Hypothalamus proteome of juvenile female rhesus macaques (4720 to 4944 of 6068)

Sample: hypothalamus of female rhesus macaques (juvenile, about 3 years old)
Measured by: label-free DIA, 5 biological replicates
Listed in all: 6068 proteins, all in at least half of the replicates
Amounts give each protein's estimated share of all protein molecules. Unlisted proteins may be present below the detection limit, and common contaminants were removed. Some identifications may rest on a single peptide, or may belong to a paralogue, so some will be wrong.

4720. S100A4 (Protein S100)  4.1 ppm, found in 4 of 5
4721. FERRY3 (FERRY endosomal RAB5 effector complex subunit 3)  4.1 ppm
4722. YTHDF3 (YTH domain-containing family protein)  4.1 ppm
4723. WASHC4 (WASH complex subunit 4)  4.1 ppm
4724. ECEL1 (Endothelin converting enzyme like 1)  4.1 ppm, found in 4 of 5
4725. LOC717842 (Protein misato homolog 1)  4.1 ppm
4726. MRPL47 (Large ribosomal subunit protein uL29m)  4.1 ppm
4727. DENND5B (DENN domain containing 5B)  4.1 ppm, found in 4 of 5
4728. EGK_05722 (DNA annealing helicase and endonuclease ZRANB3)  4.1 ppm
4729. UBR3 (E3 ubiquitin-protein ligase)  4.1 ppm
4730. FGD4 (FYVE, RhoGEF and PH domain containing 4)  4.1 ppm
4731. SORBS2 (Sorbin and SH3 domain containing 2)  4.1 ppm
4732. MYCBP2 (RCR-type E3 ubiquitin transferase)  4.1 ppm
4733. INF2 (Inverted formin-2)  4.1 ppm
4734. F6Z7B1  4.1 ppm
4735. RPRD1A (Regulation of nuclear pre-mRNA domain-containing protein)  4.1 ppm
4736. EGK_10594 (Leucine-rich repeat and fibronectin type III domain-containing protein 1)  4.1 ppm, found in 4 of 5
4737. RGMA (Repulsive guidance molecule BMP co-receptor a)  4.1 ppm
4738. F6Z9D7  4.1 ppm
4739. SLC13A3 (Solute carrier family 13 member 3)  4.1 ppm, found in 4 of 5
4740. PPFIA1 (PTPRF interacting protein alpha 1)  4.1 ppm
4741. FRMD8 (FERM domain-containing protein 8)  4.1 ppm
4742. CA8 (Carbonic anhydrase)  4.1 ppm
4743. ANKRD46 (Ankyrin repeat domain 46)  4.1 ppm, found in 4 of 5
4744. ARB2A (ARB2 cotranscriptional regulator A)  4.1 ppm
4745. ARHGEF17 (Rho guanine nucleotide exchange factor 17)  4.1 ppm
4746. CDK5RAP3 (CDK5 regulatory subunit-associated protein 3)  4.1 ppm
4747. CUEDC2 (CUE domain containing 2)  4.1 ppm
4748. CP (Ceruloplasmin)  4.1 ppm
4749. AKAP10 (A-kinase anchor protein 10, mitochondrial)  4.1 ppm
4750. EGK_08123 (Neuroligin-2)  4.1 ppm, found in 4 of 5
4751. F7H436  4.1 ppm
4752. F6SXG0  4.1 ppm, found in 4 of 5
4753. PALD1 (Paladin)  4.1 ppm
4754. CLEC3B (C-type lectin domain family 3 member B)  4.1 ppm
4755. PCM1 (Pericentriolar material 1)  4 ppm, found in 4 of 5
4756. F7BKH1  4 ppm
4757. KCTD10 (Potassium channel tetramerization domain containing 10)  4 ppm
4758. GGA2 (Golgi associated, gamma adaptin ear containing, ARF binding protein 2)  4 ppm, found in 4 of 5
4759. SEH1L (Nucleoporin SEH1)  4 ppm
4760. NUP188 (Nucleoporin NUP188)  4 ppm
4761. A0A1D5QE17  4 ppm, found in 4 of 5
4762. A0A1D5Q311  4 ppm
4763. TMEM178B (Transmembrane protein 178B)  4 ppm, found in 4 of 5
4764. EGK_00988 (Tissue factor)  4 ppm
4765. GRIK2 (Glutamate receptor)  4 ppm, found in 4 of 5
4766. FLJ44606 (Glutaredoxin-like protein)  4 ppm
4767. PABPC1L2A (Poly(A) binding protein cytoplasmic 1 like 2A)  4 ppm, found in 4 of 5
4768. SNAP23 (Synaptosomal-associated protein)  4 ppm
4769. RPS6KA3 (Ribosomal protein S6 kinase)  4 ppm
4770. DCUN1D3 (DCN1-like protein)  4 ppm
4771. ARHGEF9 (Rho guanine nucleotide exchange factor 9)  4 ppm
4772. IRS2 (Insulin receptor substrate 2)  4 ppm, found in 4 of 5
4773. IL6ST (Interleukin-6 receptor subunit beta)  4 ppm, found in 4 of 5
4774. F7GK25  4 ppm
4775. DPP8 (dipeptidyl-peptidase IV)  4 ppm, found in 4 of 5
4776. ABCB9 (ABC-type oligopeptide transporter ABCB9)  4 ppm
4777. RING1 (E3 ubiquitin-protein ligase RING1)  4 ppm, found in 4 of 5
4778. CADPS2 (Calcium dependent secretion activator 2)  4 ppm, found in 4 of 5
4779. F7HHI6  4 ppm
4780. VAMP4 (Vesicle-associated membrane protein 4)  4 ppm, found in 4 of 5
4781. EGK_08760 (Amine oxidase)  4 ppm
4782. F13A1 (Coagulation factor XIII A chain)  4 ppm, found in 4 of 5
4783. TNPO2 (Transportin 2)  4 ppm
4784. A0A1D5Q9Q0  4 ppm
4785. MARCHF5 (E3 ubiquitin-protein ligase MARCHF5)  4 ppm, found in 4 of 5
4786. EPS8 (Epidermal growth factor receptor kinase substrate 8)  4 ppm
4787. F6W1N3  4 ppm
4788. TUBGCP2 (Gamma-tubulin complex component)  4 ppm
4789. PLAAT3 (Group XVI phospholipase A2)  4 ppm, found in 4 of 5
4790. CDK16 (cyclin-dependent kinase)  4 ppm
4791. OTUD7A (ubiquitinyl hydrolase 1)  4 ppm, found in 4 of 5
4792. NGEF (Ephexin-1)  4 ppm
4793. KNG1 (Kininogen 1)  4 ppm
4794. SART3 (Spliceosome associated factor 3, U4/U6 recycling protein)  4 ppm
4795. A0A1D5QM58  4 ppm
4796. A0A1D5Q4K0  4 ppm
4797. KANK1 (KN motif and ankyrin repeat domains 1)  4 ppm
4798. STK10 (non-specific serine/threonine protein kinase)  4 ppm
4799. EGK_07164 (Protein PAXX)  4 ppm
4800. TXLNA (Alpha-taxilin)  3.9 ppm
4801. ABCA5 (Cholesterol transporter ABCA5)  3.9 ppm, found in 4 of 5
4802. VTN (Vitronectin)  3.9 ppm
4803. REEP6 (Receptor expression-enhancing protein)  3.9 ppm
4804. A0A1D5Q263  3.9 ppm, found in 3 of 5
4805. SARM1 (NAD(+) hydrolase SARM1)  3.9 ppm
4806. SCN3A (Sodium channel protein)  3.9 ppm, found in 4 of 5
4807. TMOD1 (Tropomodulin 1)  3.9 ppm
4808. VPS37B (VPS37B subunit of ESCRT-I)  3.9 ppm
4809. APLP2 (Amyloid beta precursor like protein 2)  3.9 ppm
4810. SLC25A44 (Solute carrier family 25 member 44)  3.9 ppm
4811. BTF3 (Transcription factor BTF3)  3.9 ppm
4812. A0A1D5Q673  3.9 ppm
4813. NUCB2 (Nucleobindin-2)  3.9 ppm
4814. RGS20 (Regulator of G-protein signaling 20)  3.9 ppm, found in 4 of 5
4815. CPD (Carboxypeptidase D)  3.9 ppm
4816. DNAJB5 (DnaJ heat shock protein family (Hsp40) member B5)  3.9 ppm
4817. ITIH5 (Inter-alpha-trypsin inhibitor heavy chain H5 isoform 1)  3.9 ppm, found in 4 of 5
4818. TPCN1 (Voltage-dependent calcium channel protein TPC1)  3.9 ppm
4819. BLTP3A (Bridge-like lipid transfer protein family member 3A)  3.9 ppm, found in 4 of 5
4820. PLPP1 (Phospholipid phosphatase 1)  3.9 ppm
4821. SLC39A12 (Zinc transporter ZIP12)  3.9 ppm
4822. FHL3 (Four and a half LIM domains protein 3)  3.9 ppm
4823. ASTN1 (Astrotactin 1)  3.9 ppm
4824. USP54 (ubiquitinyl hydrolase 1)  3.9 ppm
4825. CBX3 (Chromobox 3)  3.9 ppm
4826. A0A1D5QGA5  3.9 ppm
4827. HOMER3 (Homer protein homolog 3)  3.9 ppm
4828. ARHGAP32 (Rho GTPase-activating protein 32)  3.9 ppm
4829. PCNA (DNA sliding clamp PCNA)  3.9 ppm
4830. DNAJC10 (DnaJ homolog subfamily C member 10)  3.9 ppm
4831. CHN1 (Chimaerin)  3.9 ppm, found in 4 of 5
4832. KIDINS220 (Kinase D interacting substrate 220)  3.9 ppm
4833. TSSC4 (U5 small nuclear ribonucleoprotein TSSC4)  3.9 ppm, found in 4 of 5
4834. AGFG2 (ArfGAP with FG repeats 2)  3.8 ppm
4835. A0A1D5R7Q3  3.8 ppm
4836. VARS2 (Valine--tRNA ligase, mitochondrial)  3.8 ppm
4837. MON1B (Vacuolar fusion protein MON1 homolog)  3.8 ppm
4838. CAMK2N1 (Calcium/calmodulin-dependent protein kinase II inhibitor 1)  3.8 ppm, found in 4 of 5
4839. MPRIP (Myosin phosphatase Rho-interacting protein)  3.8 ppm
4840. PAK5 (non-specific serine/threonine protein kinase)  3.8 ppm, found in 4 of 5
4841. LOC702046 (Serpin B6)  3.8 ppm
4842. LSM2 (U6 snRNA-associated Sm-like protein LSm2)  3.8 ppm
4843. A0A1D5QPQ8  3.8 ppm
4844. POLR1B (Tubulin--tyrosine ligase)  3.8 ppm
4845. SLC39A14 (Metal cation symporter ZIP14)  3.8 ppm, found in 4 of 5
4846. HSPBP1 (Hsp70-binding protein 1)  3.8 ppm
4847. F7BET0  3.8 ppm, found in 3 of 5
4848. GATB (Glutamyl-tRNA(Gln) amidotransferase subunit B, mitochondrial)  3.8 ppm, found in 4 of 5
4849. HECTD1 (E3 ubiquitin-protein ligase)  3.8 ppm
4850. A0A1D5QS13  3.8 ppm, found in 3 of 5
4851. KCNA4 (Potassium voltage-gated channel subfamily A member 4)  3.8 ppm, found in 4 of 5
4852. EGK_01843 (MACPF domain-containing protein)  3.8 ppm, found in 4 of 5
4853. CCDC9 (Coiled-coil domain containing 9)  3.8 ppm
4854. IKBKG (NF-kappa-B essential modulator)  3.8 ppm, found in 4 of 5
4855. A0A1D5RAX2  3.8 ppm, found in 4 of 5
4856. POLR2K (DNA-directed RNA polymerases I, II, and III subunit RPABC4)  3.8 ppm, found in 4 of 5
4857. A0A1D5QPV5  3.8 ppm
4858. NYAP2 (Neuronal tyrosine-phosphorylated phosphoinositide-3-kinase adaptor 2)  3.8 ppm, found in 4 of 5
4859. GALNT2 (Polypeptide N-acetylgalactosaminyltransferase)  3.8 ppm, found in 4 of 5
4860. SAMD14 (Sterile alpha motif domain containing 14)  3.8 ppm, found in 4 of 5
4861. A0A0H4LFI5 (Immunglobulin light chain variable region)  3.8 ppm, found in 3 of 5
4862. A0A1D5QW71  3.8 ppm
4863. KCTD6 (Potassium channel tetramerization domain containing 6)  3.8 ppm
4864. PHF1 (PHD finger protein 1)  3.8 ppm
4865. EGK_06328 (Tetraspanin)  3.8 ppm, found in 3 of 5
4866. AMBP (Protein AMBP)  3.8 ppm
4867. NXN (Nucleoredoxin)  3.8 ppm
4868. EGK_02109 (Nidogen-1)  3.8 ppm, found in 3 of 5
4869. F6REP5  3.8 ppm
4870. F6XRL0  3.8 ppm
4871. DIAPH1 (Protein diaphanous homolog 1)  3.8 ppm
4872. A0A1D5QFK2  3.8 ppm
4873. RPA3 (Replication protein A 14 kDa subunit)  3.8 ppm
4874. SUPT4H1 (Transcription elongation factor SPT4)  3.7 ppm
4875. ITSN2 (Intersectin 2)  3.7 ppm, found in 4 of 5
4876. BRSK2 (BR serine/threonine kinase 2)  3.7 ppm
4877. MRPL54 (Large ribosomal subunit protein mL54)  3.7 ppm, found in 4 of 5
4878. MTMR7 (Myotubularin related protein 7)  3.7 ppm
4879. SEC24A (SEC24 homolog A, COPII coat complex component)  3.7 ppm
4880. MAGED2 (MAGE family member D2)  3.7 ppm
4881. LIAS (Lipoyl synthase, mitochondrial)  3.7 ppm, found in 4 of 5
4882. AFG1L (AFG1-like ATPase)  3.7 ppm
4883. EGK_13748 (Large ribosomal subunit protein bL32m)  3.7 ppm, found in 4 of 5
4884. CYTH3 (Cytohesin 3)  3.7 ppm, found in 4 of 5
4885. SLC7A2 (Cationic amino acid transporter 2)  3.7 ppm
4886. ZC3H15 (Zinc finger CCCH domain-containing protein 15)  3.7 ppm
4887. REXO2 (Oligoribonuclease, mitochondrial)  3.7 ppm
4888. HMGB3 (High mobility group protein B3)  3.7 ppm, found in 4 of 5
4889. FTO (Alpha-ketoglutarate-dependent dioxygenase FTO)  3.7 ppm
4890. A0A1D5Q2L2  3.7 ppm
4891. MRPL4 (Large ribosomal subunit protein uL4m)  3.7 ppm
4892. F7H813  3.7 ppm
4893. PPM1G (protein-serine/threonine phosphatase)  3.7 ppm, found in 4 of 5
4894. A0A1D5R039  3.7 ppm
4895. DEGS1 (Sphingolipid delta(4)-desaturase DES1)  3.7 ppm
4896. APOC1B (Apolipoprotein C-I, basic form)  3.7 ppm, found in 3 of 5
4897. MICALL2 (MICAL like 2)  3.7 ppm
4898. EGK_18301 (Protein PALS1)  3.7 ppm
4899. CEP170B (Centrosomal protein 170B)  3.7 ppm, found in 4 of 5
4900. A0A1D5QEC3  3.7 ppm
4901. CNKSR3 (CNKSR family member 3)  3.7 ppm, found in 4 of 5
4902. ELP4 (Elongator complex protein 4)  3.7 ppm, found in 4 of 5
4903. RAB28 (RAB28, member RAS onco family)  3.7 ppm
4904. TMEM41B (Transmembrane protein 41B)  3.7 ppm, found in 4 of 5
4905. OSBPL11 (Oxysterol-binding protein)  3.7 ppm
4906. SEPHS1 (Selenide, water dikinase 1)  3.7 ppm, found in 4 of 5
4907. TIMMDC1 (Complex I assembly factor TIMMDC1, mitochondrial)  3.7 ppm, found in 4 of 5
4908. POLR2H (DNA-directed RNA polymerases I, II, and III subunit RPABC3)  3.7 ppm, found in 4 of 5
4909. ADIC (Complement C1q subcomponent subunit A)  3.7 ppm, found in 4 of 5
4910. F6XY31  3.7 ppm, found in 4 of 5
4911. RICTOR (RPTOR independent companion of MTOR complex 2)  3.7 ppm
4912. WDR11 (WD repeat-containing protein 11)  3.7 ppm
4913. HHIPL2 (HHIP like 2)  3.7 ppm
4914. EXD2 (Exonuclease 3'-5' domain-containing protein 2)  3.7 ppm
4915. CCS (Copper chaperone for superoxide dismutase)  3.7 ppm
4916. A0A1D5QTB6  3.6 ppm
4917. A0A1D5RL41  3.6 ppm
4918. ASAP2 (ArfGAP with SH3 domain, ankyrin repeat and PH domain 2)  3.6 ppm
4919. FNDC3A (Fibronectin type-III domain-containing protein 3A)  3.6 ppm, found in 4 of 5
4920. ABCF2 (ATP binding cassette subfamily F member 2)  3.6 ppm, found in 4 of 5
4921. TRIM46 (Tripartite motif-containing protein 46)  3.6 ppm, found in 4 of 5
4922. EGK_05799 (Rho guanine nucleotide exchange factor 4)  3.6 ppm
4923. MAP4K5 (Mitogen-activated protein kinase kinase kinase kinase)  3.6 ppm
4924. A0A1D5QAG0  3.6 ppm, found in 3 of 5
4925. KIAA1671 (KIAA1671)  3.6 ppm, found in 4 of 5
4926. A0A1D5QKR4  3.6 ppm
4927. EGK_16402 (Zinc finger RNA-binding protein)  3.6 ppm
4928. GATAD2B (GATA zinc finger domain containing 2B)  3.6 ppm, found in 4 of 5
4929. CTSA (Carboxypeptidase)  3.6 ppm
4930. EGK_19963 (Metal transporter)  3.6 ppm, found in 4 of 5
4931. NUP133 (Nucleoporin 133)  3.6 ppm
4932. ALG2 (Alpha-1,3/1,6-mannosyltransferase ALG2)  3.6 ppm
4933. EGK_11884 (Phosphatidylinositol 4,5-bisphosphate 3-kinase catalytic subunit alpha isoform)  3.6 ppm
4934. DERA (Deoxyribose-phosphate aldolase)  3.6 ppm
4935. A0A1D5QLA4  3.6 ppm
4936. EGK_07271 (EF-hand domain-containing protein)  3.6 ppm
4937. MAEA (E3 ubiquitin-protein transferase MAEA)  3.6 ppm
4938. ABCD2 (ATP binding cassette subfamily D member 2)  3.6 ppm
4939. A0A1D5Q7L2  3.6 ppm, found in 4 of 5
4940. URI1 (Protein NNX3)  3.6 ppm
4941. POFUT2 (GDP-fucose protein O-fucosyltransferase 2)  3.6 ppm
4942. SORL1 (Sortilin-related receptor)  3.6 ppm
4943. A0A1D5Q845  3.6 ppm, found in 4 of 5
4944. EGK_07808 (IF rod domain-containing protein)  3.6 ppm